**Cysteine--tRNA ligase, cytoplasmic (Cars1) in Mus musculus (entries 1 to 223 of 447)**

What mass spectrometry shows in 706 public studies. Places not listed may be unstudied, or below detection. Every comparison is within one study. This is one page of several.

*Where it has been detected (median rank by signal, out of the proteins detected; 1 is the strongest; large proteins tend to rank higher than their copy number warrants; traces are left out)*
NSC-34 cells | #170 of 6300 (1 study)
B16 cells | #200 of 5600 (1 study)
B16-F10 cells | #240 of 7400 (1 study)
lens fiber cells | #150 of 2300 (1 study)
E0771 cells | #250 of 6000 (1 study)
MH22a cells | #280 of 6300 (1 study)
tenocytes | #270 of 6200 (1 study)
ML-1 cells | #300 of 7000 (1 study)
lung fibroblasts | #300 of 7100 (1 study)
podocytes | #360 of 7400 (1 study)
lung adenocarcinoma cells | #350 of 5500 (1 study)
fibroblasts | #380 of 6400 (2 studies, 360 to 400)
lymph node T cells | #400 of 7000 (1 study)
pancreas | #410 of 7000 (3 studies, 190 to 590)
lens | #290 of 3100 (2 studies, 150 to 420)
mini-oocytes | #410 of 6000 (1 study)
gastruloids | #400 of 5000 (1 study)
LLC cells | #430 of 5500 (1 study)
pluripotent stem cells | #500 of 7000 (1 study)
reprogrammed hepatocytes | #400 of 3800 (1 study)
embryo head | #560 of 7400 (1 study)
Th2 cells | #560 of 7200 (2 studies, 470 to 640)
cortical astrocytes | #540 of 6500 (1 study)
mammary tumor cells | #370 of 2700 (1 study)
LM3 cells | #560 of 5800 (1 study)
liver sinusoidal endothelial cells | #590 of 6500 (1 study)
midbrain | #530 of 5100 (1 study)
AML12 cells | #490 of 4100 (3 studies, 430 to 560)
RAW264.7 cells (Mus musculus with Streptococcus suis) | #410 of 2800 (1 study)
reticulocytes | #350 of 2000 (1 study)
pericytes | #550 of 5000 (1 study)
embryonic stem cells | #550 of 5000 (25 studies, middle half 450 to 760)
skin fibroblasts | #570 of 5400 (1 study)
cortical neurons (Mus musculus with West Nile virus) | #550 of 4800 (1 study)
bEnd.3 cells | #580 of 5300 (2 studies, 550 to 620)
Hepa 1-6 cells | #710 of 7800 (1 study)
CT26 cells | #370 of 2100 (1 study)
saliva | #430 of 2700 (1 study)
NCU10K cells | #500 of 3600 (1 study)
spinal cord neural stem cells | #610 of 5400 (1 study)
NIH-3T3 cells | #550 of 4300 (9 studies, middle half 420 to 720)
muscle satellite cells | #450 of 2700 (1 study)
pancreatic cancer organoids | #620 of 5100 (1 study)
C2C12 cells | #680 of 6100 (2 studies, 480 to 890)
late 2-cell embryo | #640 of 5200 (2 studies, 560 to 720)
forebrain | #780 of 7600 (1 study)
muscle stem cells | #750 of 6900 (1 study)
forebrain excitatory neurons | #620 of 4700 (1 study)
RAW264.7 cells | #630 of 4900 (5 studies, 560 to 1800)
diaphragm | #710 of 6100 (1 study)
iKras PDAC cells | #660 of 5100 (1 study)
late 1-cell embryo | #680 of 5200 (2 studies, 580 to 770)
activated CD4+ T cells | #640 of 4600 (2 studies, 240 to 1000)
MIN6 cells | #720 of 5600 (2 studies, 480 to 960)
BMA3.1A7 cells | #720 of 5500 (1 study)
IMG microglial cells | #850 of 7700 (2 studies, 660 to 1000)
kidney medullary cells | #630 of 4200 (1 study)
cortical cultures | #640 of 4200 (1 study)
cytotoxic T cells | #820 of 6600 (5 studies, 760 to 1200)
spermatocytes | #840 of 7000 (1 study)
hepatoma cells | #950 of 8600 (1 study)
embryo | #760 of 5400 (2 studies, 640 to 880)
MEF cells | #740 of 5100 (1 study)
thalamus | #980 of 8800 (1 study)
CLU177 cells | #670 of 4100 (1 study)
cortical cultures (Mus musculus with Human alphaherpesvirus 1) | #680 of 4100 (1 study)
somites | #990 of 7500 (1 study)
Th17 cells | #780 of 4600 (2 studies, 630 to 930)
neuroblastoma tumor | #1000 of 8200 (2 studies, 870 to 1200)
MII oocytes | #840 of 5200 (3 studies, 600 to 840)
spermatogonia | #900 of 5900 (2 studies, 810 to 980)
MPC3 cells | #590 of 2500 (1 study)
round spermatids | #920 of 6100 (2 studies, 790 to 1000)
anterior presomitic mesoderm | #1000 of 7500 (1 study)
Neuro-2a cells | #850 of 5200 (4 studies, 730 to 1200)
head | #900 of 5800 (1 study)
embryonic fibroblasts | #840 of 5000 (25 studies, middle half 550 to 1000)
N9 microglia | #950 of 6300 (1 study)
lung tumor-derived cells | #510 of 1800 (1 study)
activated B cells | #1100 of 7800 (2 studies, 930 to 1200)
pre-B cells | #680 of 3100 (1 study)
Ba/F3 cells | #870 of 4900 (3 studies, 710 to 990)
GT1-7 cells | #760 of 3700 (1 study)
cultured hippocampal neurons | #830 of 4400 (1 study)
colon epithelial cells | #1000 of 6800 (3 studies, 630 to 1300)
C2C12 myoblasts | #520 of 1700 (1 study)
cancer-associated fibroblasts | #940 of 5500 (1 study)
full-grown oocytes | #720 of 3200 (2 studies, 660 to 780)
CGR8 cells | #1000 of 6000 (1 study)
1-cell embryo | #640 of 2500 (1 study)
retinal progenitor cells | #890 of 4700 (1 study)
CD8+ T cells | #1100 of 6500 (14 studies, middle half 840 to 1700)
peripheral nerve | #710 of 2900 (1 study)
small cell lung cancer cells | #990 of 5700 (1 study)
J774A.1 cells | #1000 of 5900 (1 study)
mIMCD-3 cells | #940 of 5100 (2 studies, 800 to 1100)
dorsal root ganglion | #1200 of 7900 (3 studies, 720 to 1700)
TtT/GF cells | #590 of 2000 (1 study)
submandibular gland | #840 of 3900 (1 study)
cortical neurons | #950 of 4900 (9 studies, middle half 860 to 1100)
blood progenitor cells | #1200 of 8300 (1 study)
neural progenitor cells | #940 of 4600 (2 studies, 880 to 990)
blastocyst | #920 of 4400 (3 studies, 810 to 1000)
posterior presomitic mesoderm | #1200 of 7400 (1 study)
neocortex | #1000 of 5100 (1 study)
lymph node fibroblastic reticular cells | #740 of 2800 (1 study)
pancreatic islets | #1100 of 5700 (6 studies, 620 to 1200)
KPK cells | #850 of 3700 (1 study)
Pfa1 cells | #900 of 4100 (1 study)
preosteoclasts | #1100 of 5600 (1 study)
hippocampal neurons | #1200 of 7300 (2 studies, 950 to 1500)
spinal cord stem cell cultures | #1000 of 4900 (1 study)
T-cell blasts | #930 of 4100 (1 study)
4-cell embryo | #660 of 2000 (3 studies, 570 to 760)
corpus callosum | #1000 of 5100 (2 studies, 580 to 1500)
MutuDC cells | #1200 of 6400 (1 study)
intestinal organoids | #1000 of 4600 (3 studies, 940 to 1300)
8-cell embryo | #740 of 2400 (3 studies, 560 to 860)
sublingual gland | #940 of 3900 (1 study)
Paneth cells (Mus musculus with Salmonella enterica) | #1000 of 4600 (1 study)
immortalized macrophages | #890 of 3400 (2 studies, 770 to 1000)
BV-2 cells | #1200 of 6000 (5 studies, 1200 to 2100)
prefrontal cortex | #1200 of 5600 (4 studies, 510 to 1200)
colon (Mus musculus with Citrobacter rodentium) | #1100 of 4700 (1 study)
inhibitory forebrain neurons | #950 of 3800 (1 study)
bone marrow-derived macrophages | #940 of 3600 (13 studies, middle half 700 to 1100)
Paneth cells | #1100 of 4600 (1 study)
muscle-tendon junction | #940 of 3400 (1 study)
lacrimal gland | #620 of 1500 (1 study)
small intestine | #1300 of 6000 (2 studies, 1100 to 1400)
soleus muscle | #1100 of 4800 (5 studies, 480 to 1200)
bone marrow | #1300 of 6200 (3 studies, 1200 to 1400)
leukemia stem cells | #1300 of 6100 (2 studies)
2-cell embryo | #790 of 2200 (1 study)
activated splenocytes | #1200 of 5000 (1 study)
testis | #1300 of 5500 (8 studies, middle half 1100 to 1500)
granulosa cells | #980 of 3200 (1 study)
hippocampal CA pyramidal cell layer | #1100 of 3800 (1 study)
neural stem cells | #1100 of 4000 (3 studies, 560 to 1300)
morula | #1200 of 4300 (2 studies, 670 to 1600)
spleen | #1500 of 7000 (10 studies, middle half 1400 to 1700)
RIL-175 cells | #770 of 1900 (1 study)
quadriceps muscle | #990 of 3100 (3 studies, 710 to 1600)
embryonic cerebral cortex | #1400 of 6200 (2 studies, 1200 to 1600)
paw skin | #1500 of 6900 (2 studies)
cortico-hippocampal neurons | #1100 of 3800 (1 study)
extensor digitorum longus muscle | #1100 of 3400 (2 studies, 1000 to 1100)
calvarial osteoblasts | #1300 of 4800 (1 study)
liver | #1300 of 4800 (84 studies, middle half 920 to 1500)
gastrocnemius muscle | #1100 of 3400 (5 studies, 930 to 1800)
natural killer cells | #1300 of 4600 (2 studies, 1100 to 1500)
glomeruli | #1900 of 9700 (1 study)
pancreatic cancer cells | #1600 of 7100 (1 study)
T cells | #1600 of 6800 (2 studies, 1100 to 2100)
ventral tegmental area | #1100 of 3200 (1 study)
lung tumor | #1400 of 5000 (2 studies, 1300 to 1500)
primary myoblasts | #1400 of 5000 (2 studies, 950 to 1900)
osteoclasts | #1200 of 3400 (1 study)
heart left ventricle | #1400 of 5000 (3 studies, 1300 to 2100)
neural retina | #1600 of 6200 (2 studies, 1300 to 1900)
stomach | #1800 of 7700 (3 studies, 1700 to 2200)
skin | #1500 of 5500 (2 studies, 1400 to 1600)
hypothalamus | #1600 of 6000 (7 studies, 590 to 2300)
mixed forebrain culture | #1200 of 3300 (1 study)
cortical projection neurons | #770 of 1400 (1 study)
oocytes | #920 of 2000 (7 studies, 370 to 1300)
CD4+ T cells | #1700 of 7100 (7 studies, 960 to 2600)
cultured microglia | #1700 of 7000 (1 study)
macrophages | #1500 of 5500 (2 studies, 1400 to 1700)
B cells | #1700 of 6800 (2 studies, 960 to 2500)
primary neurons | #2000 of 9200 (1 study)
nucleus accumbens | #1500 of 5400 (1 study)
skeletal muscle | #1300 of 3600 (13 studies, middle half 890 to 1600)
Hoxb8-derived macrophages | #1500 of 5100 (2 studies, 1400 to 1600)
spinal cord macrophages | #2000 of 8400 (1 study)
hepatocellular carcinoma tumor | #710 of 1100 (1 study)
activated T cells | #1000 of 2300 (1 study)
C2C12 myotubes | #1300 of 3700 (4 studies, 930 to 1800)
KP-1 cells | #1300 of 3600 (1 study)
cortex | #1600 of 5400 (2 studies, 1400 to 1800)
muscle | #1000 of 2200 (2 studies, 580 to 1500)
AML cells | #1700 of 5600 (1 study)
brain | #1600 of 5100 (41 studies, middle half 1200 to 2000)
mast cells | #1800 of 6600 (1 study)
preCFU-E bone marrow progenitors | #1500 of 4400 (1 study)
intestine | #1800 of 6000 (4 studies, 1300 to 3900)
thymus | #2000 of 7800 (3 studies, 1400 to 2200)
induced regulatory T cells | #1400 of 3800 (1 study)
dentate gyrus | #1400 of 3800 (2 studies, 1300 to 1500)
primary hepatocytes | #1600 of 4900 (2 studies, 1200 to 2100)
lineage-negative bone marrow cells | #1500 of 4000 (1 study)
tendon | #1400 of 3600 (1 study)
large intestine | #2000 of 7300 (1 study)
visceral adipose tissue | #2200 of 8700 (1 study)
cortical GFP-negative cells | #1600 of 4700 (1 study)
nucleus pulposus | #1600 of 4300 (1 study)
immortalized bone marrow-derived macrophages | #1600 of 4400 (5 studies, 740 to 1700)
tibialis anterior muscle | #1200 of 2400 (2 studies, 1000 to 1300)
liver endothelial cells | #1600 of 4100 (1 study)
abscess interface (Mus musculus with Staphylococcus aureus) | #1100 of 2200 (1 study)
prostate | #1400 of 3100 (2 studies, 1200 to 1500)
monocytic MDSCs | #1100 of 1900 (1 study)
cerebral cortex | #1700 of 4800 (14 studies, middle half 1300 to 2200)
alveolar macrophages | #1600 of 4000 (1 study)
ileum | #2000 of 6100 (1 study)
jejunum | #1900 of 5400 (3 studies, 1800 to 3600)
olfactory bulb | #1500 of 3600 (3 studies, 1200 to 2600)
cecal submucosal edema | #1100 of 2100 (1 study)
astrocytes | #2100 of 6800 (2 studies, 1100 to 3100)
triceps brachii muscle | #1100 of 2000 (1 study)
forepaw | #1500 of 3500 (1 study)
retina | #1700 of 4500 (12 studies, middle half 1200 to 2200)
striatum | #1900 of 5700 (7 studies, 650 to 2700)
proximal colon | #2000 of 5900 (1 study)
bone marrow neutrophils | #1600 of 3800 (2 studies, 1200 to 2000)
alveolar type 2 cells | #1600 of 3700 (1 study)
Hoxb8 progenitor cells | #1800 of 4800 (1 study)
colon | #1700 of 4400 (8 studies, middle half 1700 to 1800)
distal colon | #2000 of 6000 (1 study)
oocytes and preimplantation embryos | #1300 of 2600 (1 study)
microglia | #2000 of 5600 (10 studies, middle half 1700 to 2600)
gonadal adipose tissue | #2100 of 6400 (1 study)
renal proximal tubule cells | #1200 of 2000 (1 study)